== Gallus gallus PA2G4 (Proliferation-associated 2G4) ==

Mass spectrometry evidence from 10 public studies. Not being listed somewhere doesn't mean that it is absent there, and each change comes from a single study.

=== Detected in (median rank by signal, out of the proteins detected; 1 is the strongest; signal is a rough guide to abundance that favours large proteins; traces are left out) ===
- DT40 cells: #68 of 5100 (2 studies, 65 to 71)
- bursa of Fabricius (Gallus gallus with Reticuloendotheliosis virus): #200 of 5600 (1 study)
- chondrogenic micromass culture: #220 of 5900 (1 study)
- midbrain: #250 of 5800 (1 study)
- embryonic fibroblasts: #170 of 2300 (1 study)
- brain: #360 of 6300 (1 study)
- skeletal muscle: #220 of 1000 (1 study)
- liver: #650 of 3300 (2 studies, 420 to 880)
- breast muscle: #620 of 1300 (1 study)

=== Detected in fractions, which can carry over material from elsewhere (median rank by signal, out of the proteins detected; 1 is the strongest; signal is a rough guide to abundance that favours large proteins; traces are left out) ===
- DT40 cells, chromatin: #770 of 4200 (1 study)